**Saccharomyces cerevisiae TSC10, 3-ketodihydrosphingosine reductase TSC10**

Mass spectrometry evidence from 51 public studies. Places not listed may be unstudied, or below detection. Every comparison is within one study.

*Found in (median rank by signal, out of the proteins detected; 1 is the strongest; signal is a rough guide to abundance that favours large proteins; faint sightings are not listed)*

• cultured cells [no. 1900 of 3800 (37 studies, middle half 1600 to 2100)]

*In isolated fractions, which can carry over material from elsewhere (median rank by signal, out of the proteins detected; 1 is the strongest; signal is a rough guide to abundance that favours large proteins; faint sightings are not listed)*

• cultured cells, ER membranes, Elo3 immunoisolation [no. 130 of 2100 (1 study)]
• cultured cells, ER membranes, Rtn1 immunoisolation [no. 260 of 1600 (1 study)]
• cultured cells, vacuolar membrane [no. 430 of 2600 (1 study)]
• cultured cells, carbonate-washed membranes [no. 650 of 2900 (1 study)]
• cultured cells, 1,000 g pellet [no. 780 of 3900 (1 study)]
• cultured cells, 6,000 g pellet [no. 810 of 4000 (1 study)]
• cultured cells, 3,000 g pellet [no. 800 of 3900 (1 study)]
• cultured cells, mitochondria [no. 820 of 2900 (2 studies, 750 to 900)]
• cultured cells, 12,000 g pellet [no. 940 of 3600 (1 study)]

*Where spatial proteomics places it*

• endoplasmic reticulum [yeast cells]

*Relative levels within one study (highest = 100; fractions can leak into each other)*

• fractions of cultured cells: ER membranes, Rtn1 immunoisolation 100, carbonate-washed membranes 23, crude membranes 10, whole 6
• fractions of cultured cells: 3,000 g pellet 100, 1,000 g pellet 93, 6,000 g pellet 82, 12,000 g pellet 49, down to 24,000 g pellet 29

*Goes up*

• nitrogen limitation (C/N 30) vs carbon limitation, in Saccharomyces cerevisiae chemostat cultures at dilution rate 0.2 per hour: 1.3x (n=2)
• nitrogen limitation (C/N 50) vs carbon limitation, in Saccharomyces cerevisiae chemostat cultures at dilution rate 0.2 per hour: 1.5x (n=2)
• Hsf1 depletion with Msn2/Msn4 deletion vs wild type, at 37 °C for 60 min, in Saccharomyces cerevisiae cells: 2.5x (n=3)
• 2 h recovery vs YPE growth, wild type, in Saccharomyces cerevisiae cells: 2.1x (n=3)
• spe1 deletion vs wild type, both under 6 h nitrogen starvation, in Saccharomyces cerevisiae BY4741 yeast cells: 1.6x (n=4)
• atg13 pho81 double deletion vs wild type, both under nitrogen starvation, in Saccharomyces cerevisiae W303-derived yeast cells: 1.5x (n=3)
• oleate vs glucose as carbon source, in whole cells of Saccharomyces cerevisiae strain BY4741: 2x (n=4)

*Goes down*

• tunicamycin (4 h) vs untreated, in wild-type Saccharomyces cerevisiae cells grown in SCD medium: 15x (n=4)
• 42 °C for 60 min vs 25 °C, wild type, in Saccharomyces cerevisiae cells: 2x (n=3)
• 37 °C for 60 min vs 25 °C, wild type, in Saccharomyces cerevisiae cells: 3.2x (n=3)
• UPF3 deletion vs wild type, in Saccharomyces cerevisiae cells: 2.2x (n=4)
• rrp6 deletion vs wild type, both naive, in Saccharomyces cerevisiae BY4741 rrp6 deletion cells vs Saccharomyces cerevisiae BY4741 wild-type cells: 1.6x (n=4)
• 2 h glycerol at 37°C vs glucose, wild type, in Saccharomyces cerevisiae BY4741 cells: 1.9x (n=4)
• desiccated and rehydrated soluble fraction vs total lysate, in clarified lysate of Saccharomyces cerevisiae BY4742 cells from log-phase culture: 2.8x (n=3)
• 8 mM DTT (2 h) vs untreated, in whole-cell homogenate of Saccharomyces cerevisiae (strain SSY122) cells grown in SCD medium: 2x (n=3)
• 2 ug/ml tunicamycin (3 h) vs untreated, in whole-cell homogenate of Saccharomyces cerevisiae (strain SSY122) cells grown in SCD medium: 3.1x (n=3)
• prior heat shock vs no heat shock, 1 h glucose starvation, in haploid Saccharomyces cerevisiae cells grown in SCD medium: 1.7x (n=4)
• prior heat shock vs no heat shock, 20 h glucose starvation, in haploid Saccharomyces cerevisiae cells grown in SCD medium: 1.9x (n=4)
• 37 °C vs 23 °C in wild type, in mitochondria isolated from Saccharomyces cerevisiae YPH499 cells: 6.3x (n=4)

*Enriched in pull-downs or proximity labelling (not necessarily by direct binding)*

• Hsp78-GFP pull-down vs control pull-down, in anti-GFP pull-downs from Saccharomyces cerevisiae cells grown in galactose medium: quantified only in WT Hsp78-GFP (n=4)
• Pex3-TurboID pull-down vs control without TurboID, both with 100 µM biotin for 3 h, in streptavidin pull-downs from Saccharomyces cerevisiae cells overexpressing Pex3 under the TEF1 promoter, grown in YPAD with biotin: quantified only in Pex3-TurboID (n=3)
• FLAG-Tom40(beta2-19) pull-down vs wild type with no FLAG-tagged bait, in anti-FLAG pull-downs from Saccharomyces cerevisiae YPH499 cells: 3.3x (n=3)

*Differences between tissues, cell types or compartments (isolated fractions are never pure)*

• Elo3-isolated ER membranes vs whole cell lysate, in Saccharomyces cerevisiae cells expressing Elo3 bait grown in SCD complete medium: 17x higher (n=3)
• Rtn1-isolated ER membranes vs whole cell lysate, in Saccharomyces cerevisiae cells expressing Rtn1 bait grown in SCD complete medium: 15x higher (n=3)